Title: 40S ribosomal protein S15 (VIT_07s0141g00710), Vitis vinifera

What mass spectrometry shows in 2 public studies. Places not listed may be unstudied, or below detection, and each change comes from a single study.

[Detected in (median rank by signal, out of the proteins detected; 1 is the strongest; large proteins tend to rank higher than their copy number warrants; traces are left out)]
- leaf petiole (Vitis vinifera with Grapevine red blotch virus)	no. 240 of 4000 (1 study)
- leaf petiole	no. 320 of 3900 (1 study)
- young leaf (Vitis vinifera with Grapevine red blotch virus)	no. 320 of 2400 (1 study)
- young leaf	no. 380 of 2400 (1 study)
- berry skin (Vitis vinifera with Vitis berlandieri with Vitis riparia)	no. 400 of 1000 (1 study)
- berry skin	no. 700 of 1000 (1 study)
- leaf (Vitis vinifera with Grapevine red blotch virus)	no. 1400 of 3000 (1 study)
- leaf	no. 1600 of 2900 (1 study)